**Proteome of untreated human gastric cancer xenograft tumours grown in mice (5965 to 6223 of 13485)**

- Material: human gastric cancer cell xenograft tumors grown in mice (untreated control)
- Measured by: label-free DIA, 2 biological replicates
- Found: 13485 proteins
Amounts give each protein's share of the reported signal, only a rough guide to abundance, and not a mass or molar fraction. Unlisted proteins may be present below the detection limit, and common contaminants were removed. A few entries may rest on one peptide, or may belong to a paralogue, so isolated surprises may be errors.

ZC3HC1 (Zinc finger C3HC-type protein 1) from Homo sapiens: 15 ppm; Pik3ap1 (Phosphoinositide 3-kinase adapter protein 1) from Mus musculus: 15 ppm; ELOA (Elongin-A) from Homo sapiens: 15 ppm; TTK (Dual specificity protein kinase TTK) from Homo sapiens: 15 ppm; Cers2 (Ceramide synthase 2) from Mus musculus: 15 ppm; Pcca (Propionyl-CoA carboxylase alpha chain, mitochondrial) from Mus musculus: 15 ppm; GTSE1 (G2 and S phase-expressed protein 1) from Homo sapiens: 15 ppm; Nifk (MKI67 FHA domain-interacting nucleolar phosphoprotein) from Mus musculus: 15 ppm; FASTKD5 (FAST kinase domain-containing protein 5, mitochondrial) from Homo sapiens: 15 ppm; UNG (Uracil-DNA glycosylase) from Homo sapiens: 15 ppm; Nup210l (Nuclear pore membrane glycoprotein 210-like) from Mus musculus: 15 ppm; CCNH (Cyclin-H) from Homo sapiens: 15 ppm; PLEKHN1 (Pleckstrin homology domain-containing family N member 1) from Homo sapiens: 15 ppm; Mtarc2 (Mitochondrial amidoxime reducing component 2) from Mus musculus: 15 ppm; KIF15 (Kinesin-like protein KIF15) from Homo sapiens: 15 ppm; PTPRA (Receptor-type tyrosine-protein phosphatase alpha) from Homo sapiens: 15 ppm; MELK (Maternal embryonic leucine zipper kinase) from Homo sapiens: 15 ppm; EMB (Embigin) from Homo sapiens: 15 ppm; WBP4 (WW domain-binding protein 4) from Homo sapiens: 15 ppm; PMF1 (Polyamine-modulated factor 1) from Homo sapiens: 15 ppm; Renbp (N-acylglucosamine 2-epimerase) from Mus musculus: 15 ppm; Mtch1 (Mitochondrial carrier homolog 1) from Mus musculus: 15 ppm; ZNF623 (Zinc finger protein 623) from Homo sapiens: 15 ppm; C19orf25 (UPF0449 protein C19orf25) from Homo sapiens: 15 ppm; Asph (Aspartyl/asparaginyl beta-hydroxylase) from Mus musculus: 15 ppm; AP4B1 (AP-4 complex subunit beta-1) from Homo sapiens: 15 ppm; IP6K1 (Inositol hexakisphosphate kinase 1) from Homo sapiens: 15 ppm; TMUB2 (Transmembrane and ubiquitin-like domain-containing protein 2) from Homo sapiens: 15 ppm; Farsa (Phenylalanine--tRNA ligase alpha subunit) from Mus musculus: 15 ppm.
PGK2 (Phosphoglycerate kinase 2) from Homo sapiens: 15 ppm; Nefh (Neurofilament heavy polypeptide) from Mus musculus: 15 ppm; Nfkb1 (Nuclear factor NF-kappa-B p105 subunit) from Mus musculus: 15 ppm; GGPS1 (Geranylgeranyl pyrophosphate synthase) from Homo sapiens: 15 ppm; Bnip2 (BCL2/adenovirus E1B 19 kDa protein-interacting protein 2) from Mus musculus: 15 ppm; TRIM65 (E3 ubiquitin-protein ligase TRIM65) from Homo sapiens: 15 ppm; Eogt (EGF domain-specific O-linked N-acetylglucosamine transferase) from Mus musculus: 15 ppm; SLC35F2 (Solute carrier family 35 member F2) from Homo sapiens: 15 ppm; Fkbp7 (Peptidyl-prolyl cis-trans isomerase FKBP7) from Mus musculus: 15 ppm; Cpb2 (Carboxypeptidase B2) from Mus musculus: 15 ppm; ARHGAP22 (Rho GTPase-activating protein 22) from Homo sapiens: 15 ppm; Yars1 (Tyrosine--tRNA ligase, cytoplasmic) from Mus musculus: 15 ppm; FAIM (Fas apoptotic inhibitory molecule 1) from Homo sapiens: 15 ppm; THEMIS2 (Protein THEMIS2) from Homo sapiens: 15 ppm; COMMD7 (COMM domain-containing protein 7) from Homo sapiens: 15 ppm; CEP192 (Centrosomal protein of 192 kDa) from Homo sapiens: 15 ppm; DCUN1D4 (DCN1-like protein 4) from Homo sapiens: 15 ppm; Plbd2 (Putative phospholipase B-like 2) from Mus musculus: 15 ppm; Creg1 (Protein CREG1) from Mus musculus: 15 ppm; Lnpep (Leucyl-cystinyl aminopeptidase) from Mus musculus: 15 ppm; L2HGDH (L-2-hydroxyglutarate dehydrogenase, mitochondrial) from Homo sapiens: 15 ppm; FANCI (Fanconi anemia group I protein) from Homo sapiens: 15 ppm; Fcgr1 (High affinity immunoglobulin gamma Fc receptor I) from Mus musculus: 15 ppm; VEZF1 (Vascular endothelial zinc finger 1) from Homo sapiens: 15 ppm; CBX6 (Chromobox protein homolog 6) from Homo sapiens: 15 ppm; COQ9 (Ubiquinone biosynthesis protein COQ9, mitochondrial) from Homo sapiens: 15 ppm; MAPK8IP3 (C-Jun-amino-terminal kinase-interacting protein 3) from Homo sapiens: 15 ppm; UTP23 (rRNA-processing protein UTP23 homolog) from Homo sapiens: 15 ppm; Camp (Cathelicidin antimicrobial peptide) from Mus musculus: 15 ppm.
Braf (Serine/threonine-protein kinase B-raf) from Mus musculus: 15 ppm; RAD54B (DNA repair and recombination protein RAD54B) from Homo sapiens: 15 ppm; Bax (Apoptosis regulator BAX) from Mus musculus: 15 ppm; Myg1 (MYG1 exonuclease) from Mus musculus: 15 ppm; Bloc1s5 (Biogenesis of lysosome-related organelles complex 1 subunit 5) from Mus musculus: 15 ppm; Usp9x (Ubiquitin carboxyl-terminal hydrolase 9X) from Mus musculus: 15 ppm; MOCOS (Molybdenum cofactor sulfurase) from Homo sapiens: 15 ppm; AGAP1 (Arf-GAP with GTPase, ANK repeat and PH domain-containing protein 1) from Homo sapiens: 15 ppm; VPS54 (Vacuolar protein sorting-associated protein 54) from Homo sapiens: 15 ppm; DDO (D-aspartate oxidase) from Homo sapiens: 15 ppm; Ddx46 (Probable ATP-dependent RNA helicase DDX46) from Mus musculus: 15 ppm; FBXL8 (F-box/LRR-repeat protein 8) from Homo sapiens: 15 ppm; JMY (Junction-mediating and -regulatory protein) from Homo sapiens: 15 ppm; CCDC25 (Coiled-coil domain-containing protein 25) from Homo sapiens: 15 ppm; G3bp2 (Ras GTPase-activating protein-binding protein 2) from Mus musculus: 15 ppm; HSPB8 (Heat shock protein beta-8) from Homo sapiens: 15 ppm; KIF22 (Kinesin-like protein KIF22) from Homo sapiens: 15 ppm; MACROD1 (ADP-ribose glycohydrolase MACROD1) from Homo sapiens: 15 ppm; GEM (GTP-binding protein GEM) from Homo sapiens: 15 ppm; RNF25 (E3 ubiquitin-protein ligase RNF25) from Homo sapiens: 15 ppm; KIF3A (Kinesin-like protein KIF3A) from Homo sapiens: 15 ppm; MED8 (Mediator of RNA polymerase II transcription subunit 8) from Homo sapiens: 15 ppm; PNPLA6 (Patatin-like phospholipase domain-containing protein 6) from Homo sapiens: 14 ppm; TMEM9 (Proton-transporting V-type ATPase complex assembly regulator TMEM9) from Homo sapiens: 14 ppm; Eif3h (Eukaryotic translation initiation factor 3 subunit H) from Mus musculus: 14 ppm; Tmem109 (Voltage-gated monoatomic cation channel TMEM109) from Mus musculus: 14 ppm; MCRS1 (Microspherule protein 1) from Homo sapiens: 14 ppm; UQCC3 (Ubiquinol-cytochrome-c reductase complex assembly factor 3) from Homo sapiens: 14 ppm; RPS6KC1 (Ribosomal protein S6 kinase delta-1) from Homo sapiens: 14 ppm.
RGS20 (Regulator of G-protein signaling 20) from Homo sapiens: 14 ppm; ZNF425 (Zinc finger protein 425) from Homo sapiens: 14 ppm; DNAJC1 (DnaJ homolog subfamily C member 1) from Homo sapiens: 14 ppm; PNISR (Arginine/serine-rich protein PNISR) from Homo sapiens: 14 ppm; Mfap5 (Microfibrillar-associated protein 5) from Mus musculus: 14 ppm; FADS1 (Acyl-CoA (8-3)-desaturase) from Homo sapiens: 14 ppm; Tmx1 (Thioredoxin-related transmembrane protein 1) from Mus musculus: 14 ppm; SETD1A (Histone-lysine N-methyltransferase SETD1A) from Homo sapiens: 14 ppm; BLOC1S2 (Biogenesis of lysosome-related organelles complex 1 subunit 2) from Homo sapiens: 14 ppm; Rassf2 (Ras association domain-containing protein 2) from Mus musculus: 14 ppm; ASAP2 (Arf-GAP with SH3 domain, ANK repeat and PH domain-containing protein 2) from Homo sapiens: 14 ppm; NUF2 (Kinetochore protein Nuf2) from Homo sapiens: 14 ppm; Eif3j1/Eif3j2 (Eukaryotic translation initiation factor 3 subunit J-A) from Mus musculus: 14 ppm; ZC3H13 (Zinc finger CCCH domain-containing protein 13) from Homo sapiens: 14 ppm; NDEL1 (Nuclear distribution protein nudE-like 1) from Homo sapiens: 14 ppm; LRRC41 (Leucine-rich repeat-containing protein 41) from Homo sapiens: 14 ppm; Ahsa1 (Activator of 90 kDa heat shock protein ATPase homolog 1) from Mus musculus: 14 ppm; Ghitm (Growth hormone-inducible transmembrane protein) from Mus musculus: 14 ppm; KDM8 (Bifunctional peptidase and arginyl-hydroxylase JMJD5) from Homo sapiens: 14 ppm; STAP2 (Signal-transducing adaptor protein 2) from Homo sapiens: 14 ppm; CPNE8 (Copine-8) from Homo sapiens: 14 ppm; IPO13 (Importin-13) from Homo sapiens: 14 ppm; STRN4 (Striatin-4) from Homo sapiens: 14 ppm; CDH2 (Cadherin-2) from Homo sapiens: 14 ppm; UQCC1 (Ubiquinol-cytochrome c reductase complex assembly factor 1) from Homo sapiens: 14 ppm; Nup188 (Nucleoporin NUP188) from Mus musculus: 14 ppm; Flnc (Filamin-C) from Mus musculus: 14 ppm; UBAC2 (Ubiquitin-associated domain-containing protein 2) from Homo sapiens: 14 ppm; MANEA (Glycoprotein endo-alpha-1,2-mannosidase) from Homo sapiens: 14 ppm.
WDR47 (WD repeat-containing protein 47) from Homo sapiens: 14 ppm; Metap2 (Methionine aminopeptidase 2) from Mus musculus: 14 ppm; Snap29 (Synaptosomal-associated protein 29) from Mus musculus: 14 ppm; NCOA7 (Nuclear receptor coactivator 7) from Homo sapiens: 14 ppm; TCEAL9 (Transcription elongation factor A protein-like 9) from Homo sapiens: 14 ppm; MIER1 (Mesoderm induction early response protein 1) from Homo sapiens: 14 ppm; RNF113A (E3 ubiquitin-protein ligase RNF113A) from Homo sapiens: 14 ppm; SRPX2 (Sushi repeat-containing protein SRPX2) from Homo sapiens: 14 ppm; MRPL52 (Large ribosomal subunit protein mL52) from Homo sapiens: 14 ppm; VIPAS39 (Spermatogenesis-defective protein 39 homolog) from Homo sapiens: 14 ppm; DHX8 (ATP-dependent RNA helicase DHX8) from Homo sapiens: 14 ppm; MDK (Midkine) from Homo sapiens: 14 ppm; SIRT2 (NAD-dependent protein deacetylase sirtuin-2) from Homo sapiens: 14 ppm; Ap1b1 (AP-1 complex subunit beta-1) from Mus musculus: 14 ppm; RUBCN (Run domain Beclin-1-interacting and cysteine-rich domain-containing protein) from Homo sapiens: 14 ppm; NUP42 (Nucleoporin NUP42) from Homo sapiens: 14 ppm; CYP27A1 (Sterol 26-hydroxylase, mitochondrial) from Homo sapiens: 14 ppm; TPRN (Taperin) from Homo sapiens: 14 ppm; MRPS21 (Small ribosomal subunit protein bS21m) from Homo sapiens: 14 ppm; VANGL1 (Vang-like protein 1) from Homo sapiens: 14 ppm; Dync1li1 (Cytoplasmic dynein 1 light intermediate chain 1) from Mus musculus: 14 ppm; HIRA (Protein HIRA) from Homo sapiens: 14 ppm; MGME1 (Mitochondrial genome maintenance exonuclease 1) from Homo sapiens: 14 ppm; Cpa3 (Mast cell carboxypeptidase A) from Mus musculus: 14 ppm; Cdc42bpa (Serine/threonine-protein kinase MRCK alpha) from Mus musculus: 14 ppm; CEP83 (Centrosomal protein of 83 kDa) from Homo sapiens: 14 ppm; MRM3 (rRNA methyltransferase 3, mitochondrial) from Homo sapiens: 14 ppm; NBEAL1 (Neurobeachin-like protein 1) from Homo sapiens: 14 ppm; Apbb1ip (Amyloid beta A4 precursor protein-binding family B member 1-interacting protein) from Mus musculus: 14 ppm.
ABCC4 (ATP-binding cassette sub-family C member 4) from Homo sapiens: 14 ppm; Lag3 (Lymphocyte activation gene 3 protein) from Mus musculus: 14 ppm; BBX (HMG box transcription factor BBX) from Homo sapiens: 14 ppm; Nolc1 (Nucleolar and coiled-body phosphoprotein 1) from Mus musculus: 14 ppm; Svil (Supervillin) from Mus musculus: 14 ppm; DNAAF2 (Protein kintoun) from Homo sapiens: 14 ppm; CCDC43 (Coiled-coil domain-containing protein 43) from Homo sapiens: 14 ppm; LPIN3 (Phosphatidate phosphatase LPIN3) from Homo sapiens: 14 ppm; Commd9 (COMM domain-containing protein 9) from Mus musculus: 14 ppm; ZNF512B (Zinc finger protein 512B) from Homo sapiens: 14 ppm; Nop16 (Nucleolar protein 16) from Mus musculus: 14 ppm; Epx (Eosinophil peroxidase) from Mus musculus: 14 ppm; LTV1 (Protein LTV1 homolog) from Homo sapiens: 14 ppm; KCTD5 (BTB/POZ domain-containing protein KCTD5) from Homo sapiens: 14 ppm; NPAT (Protein NPAT) from Homo sapiens: 14 ppm; ANAPC4 (Anaphase-promoting complex subunit 4) from Homo sapiens: 14 ppm; MAPKBP1 (Mitogen-activated protein kinase-binding protein 1) from Homo sapiens: 14 ppm; TIMM8B (Mitochondrial import inner membrane translocase subunit Tim8 B) from Homo sapiens: 14 ppm; FMNL1 (Formin-like protein 1) from Homo sapiens: 14 ppm; KLHDC2 (Kelch domain-containing protein 2) from Homo sapiens: 14 ppm; Armcx2 (Armadillo repeat-containing X-linked protein 2) from Mus musculus: 14 ppm; LDAF1 (Lipid droplet assembly factor 1) from Homo sapiens: 14 ppm; Ap2a1 (AP-2 complex subunit alpha-1) from Mus musculus: 14 ppm; DDR1 (Epithelial discoidin domain-containing receptor 1) from Homo sapiens: 14 ppm; NSMAF (Protein FAN) from Homo sapiens: 14 ppm; ERRFI1 (ERBB receptor feedback inhibitor 1) from Homo sapiens: 14 ppm; PAXBP1 (PAX3- and PAX7-binding protein 1) from Homo sapiens: 14 ppm; Ecm1 (Extracellular matrix protein 1) from Mus musculus: 14 ppm; POLE (DNA polymerase epsilon catalytic subunit A) from Homo sapiens: 14 ppm.
Ptrh2 (Peptidyl-tRNA hydrolase 2, mitochondrial) from Mus musculus: 14 ppm; PANX1 (Pannexin-1) from Homo sapiens: 14 ppm; Spcs1 (Signal peptidase complex subunit 1) from Mus musculus: 14 ppm; Sec16a (Protein transport protein Sec16A) from Mus musculus: 14 ppm; RPS6KA5 (Ribosomal protein S6 kinase alpha-5) from Homo sapiens: 14 ppm; PHKB (Phosphorylase b kinase regulatory subunit beta) from Homo sapiens: 14 ppm; MYO5C (Unconventional myosin-Vc) from Homo sapiens: 14 ppm; CYP20A1 (Cytochrome P450 20A1) from Homo sapiens: 14 ppm; KHDC4 (KH homology domain-containing protein 4) from Homo sapiens: 14 ppm; Tor3a (Torsin-3A) from Mus musculus: 14 ppm; CDC42EP1 (Cdc42 effector protein 1) from Homo sapiens: 14 ppm; GEMIN6 (Gem-associated protein 6) from Homo sapiens: 14 ppm; Lima1 (LIM domain and actin-binding protein 1) from Mus musculus: 14 ppm; FKRP (Ribitol 5-phosphate transferase FKRP) from Homo sapiens: 14 ppm; CDC123 (Translation initiation factor eIF2 assembly protein) from Homo sapiens: 14 ppm; Eif4g3 (Eukaryotic translation initiation factor 4 gamma 3) from Mus musculus: 14 ppm; Psmd12 (26S proteasome non-ATPase regulatory subunit 12) from Mus musculus: 14 ppm; GALT (Galactose-1-phosphate uridylyltransferase) from Homo sapiens: 14 ppm; MKRN2 (E3 ubiquitin-protein ligase makorin-2) from Homo sapiens: 14 ppm; Prg2 (Bone marrow proteoglycan) from Mus musculus: 14 ppm; Mtco1 (Cytochrome c oxidase subunit 1) from Mus musculus: 14 ppm; Mylk2 (Myosin light chain kinase 2, skeletal/cardiac muscle) from Mus musculus: 14 ppm; SS18 (Protein SSXT) from Homo sapiens: 14 ppm; Sh3bgrl (Adapter Sh3bgrl) from Mus musculus: 14 ppm; Qpctl (Glutaminyl-peptide cyclotransferase-like protein) from Mus musculus: 14 ppm; CCDC12 (Coiled-coil domain-containing protein 12) from Homo sapiens: 14 ppm; PDRG1 (p53 and DNA damage-regulated protein 1) from Homo sapiens: 14 ppm; ZFYVE21 (Zinc finger FYVE domain-containing protein 21) from Homo sapiens: 14 ppm; NCAPH2 (Condensin-2 complex subunit H2) from Homo sapiens: 14 ppm.
Atp2b4 (Plasma membrane calcium-transporting ATPase 4) from Mus musculus: 14 ppm; ABHD16A (Phosphatidylserine lipase ABHD16A) from Homo sapiens: 14 ppm; MED1 (Mediator of RNA polymerase II transcription subunit 1) from Homo sapiens: 14 ppm; Hsd11b1 (11-beta-hydroxysteroid dehydrogenase 1) from Mus musculus: 14 ppm; ERCC2 (General transcription and DNA repair factor IIH helicase subunit XPD) from Homo sapiens: 14 ppm; TMEM115 (Transmembrane protein 115) from Homo sapiens: 14 ppm; EAPP (E2F-associated phosphoprotein) from Homo sapiens: 14 ppm; Eif4g1 (Eukaryotic translation initiation factor 4 gamma 1) from Mus musculus: 14 ppm; Dclk1 (Serine/threonine-protein kinase DCLK1) from Mus musculus: 14 ppm; CST3 (Cystatin-C) from Homo sapiens: 14 ppm; POGLUT1 (Protein O-glucosyltransferase 1) from Homo sapiens: 14 ppm; Mcm2 (DNA replication licensing factor MCM2) from Mus musculus: 14 ppm; Sp110 (Sp110 nuclear body protein) from Mus musculus: 14 ppm; Hycc1 (Hyccin) from Mus musculus: 14 ppm; CLIC2 (Chloride intracellular channel protein 2) from Homo sapiens: 14 ppm; Saraf (Store-operated calcium entry-associated regulatory factor) from Mus musculus: 14 ppm; FANCL (E3 ubiquitin-protein ligase FANCL) from Homo sapiens: 14 ppm; KIAA0930 (Uncharacterized protein KIAA0930) from Homo sapiens: 14 ppm; KDM3B (Lysine-specific demethylase 3B) from Homo sapiens: 14 ppm; PCLAF (PCNA-associated factor) from Homo sapiens: 14 ppm; DPH1 (2-(3-amino-3-carboxypropyl)histidine synthase subunit 1) from Homo sapiens: 14 ppm; Ptgr2 (Prostaglandin reductase 2) from Mus musculus: 14 ppm; ASAH1 (Acid ceramidase) from Homo sapiens: 14 ppm; Sf1 (Splicing factor 1) from Mus musculus: 14 ppm; INPP5A (Inositol polyphosphate-5-phosphatase A) from Homo sapiens: 14 ppm; Fgd2 (FYVE, RhoGEF and PH domain-containing protein 2) from Mus musculus: 14 ppm; PICALM (Phosphatidylinositol-binding clathrin assembly protein) from Homo sapiens: 14 ppm; Agt (Angiotensinogen) from Mus musculus: 14 ppm; Dpysl3 (Dihydropyrimidinase-related protein 3) from Mus musculus: 14 ppm.
GMNN (Geminin) from Homo sapiens: 14 ppm; THAP12 (52 kDa repressor of the inhibitor of the protein kinase) from Homo sapiens: 14 ppm; IRS2 (Insulin receptor substrate 2) from Homo sapiens: 14 ppm; MBLAC2 (Acyl-coenzyme A thioesterase MBLAC2) from Homo sapiens: 14 ppm; KIDINS220 (Kinase D-interacting substrate of 220 kDa) from Homo sapiens: 14 ppm; Cnpy2 (Protein canopy homolog 2) from Mus musculus: 14 ppm; KCTD21 (BTB/POZ domain-containing protein KCTD21) from Homo sapiens: 14 ppm; BCKDHA (2-oxoisovalerate dehydrogenase subunit alpha, mitochondrial) from Homo sapiens: 14 ppm; Abca8a (ABC-type organic anion transporter ABCA8A) from Mus musculus: 14 ppm; PSME3IP1 (PSME3-interacting protein) from Homo sapiens: 14 ppm; RBFOX2 (RNA binding protein fox-1 homolog 2) from Homo sapiens: 14 ppm; Ikbip (Inhibitor of nuclear factor kappa-B kinase-interacting protein) from Mus musculus: 14 ppm; Fkbp3 (Peptidyl-prolyl cis-trans isomerase FKBP3) from Mus musculus: 14 ppm; SAP30 (Histone deacetylase complex subunit SAP30) from Homo sapiens: 14 ppm; PRKD2 (Serine/threonine-protein kinase D2) from Homo sapiens: 14 ppm; CTU2 (Cytoplasmic tRNA 2-thiolation protein 2) from Homo sapiens: 14 ppm; PFKFB2 (6-phosphofructo-2-kinase/fructose-2,6-bisphosphatase 2) from Homo sapiens: 14 ppm; Qars1 (Glutamine--tRNA ligase) from Mus musculus: 14 ppm; CD274 (Programmed cell death 1 ligand 1) from Homo sapiens: 14 ppm; FBXO3 (F-box only protein 3) from Homo sapiens: 14 ppm; SCFD2 (Sec1 family domain-containing protein 2) from Homo sapiens: 14 ppm; Slc2a8 (Solute carrier family 2, facilitated glucose transporter member 8) from Mus musculus: 14 ppm; COX7A2L (Cytochrome c oxidase subunit 7A2-like, mitochondrial) from Homo sapiens: 14 ppm; CMTR2 (Cap-specific mRNA (nucleoside-2'-O-)-methyltransferase 2) from Homo sapiens: 14 ppm; RBM15B (Putative RNA-binding protein 15B) from Homo sapiens: 14 ppm; F10 (Coagulation factor X) from Mus musculus: 14 ppm; SNX29 (Sorting nexin-29) from Homo sapiens: 14 ppm.